# tmem14ca (Transmembrane protein 14C) in Danio rerio

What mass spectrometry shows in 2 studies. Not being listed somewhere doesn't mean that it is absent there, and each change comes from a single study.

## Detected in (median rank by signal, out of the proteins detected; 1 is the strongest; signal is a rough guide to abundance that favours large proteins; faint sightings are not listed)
• ventricle	#1000 of 5000 (1 study)
• atrium	#1400 of 5300 (1 study)
• PAC2 cells	#1700 of 6400 (1 study)